## Neurospora crassa NCU06892 – 40S ribosomal protein S20

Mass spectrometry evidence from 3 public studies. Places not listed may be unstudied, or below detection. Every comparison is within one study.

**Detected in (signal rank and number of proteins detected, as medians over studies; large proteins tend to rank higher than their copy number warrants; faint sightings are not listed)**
cultured cells | rank 310 of 3200 (2 studies, 69 to 560)
mycelium | rank 860 of 3600 (1 study)
conidia | rank 1200 of 3600 (1 study)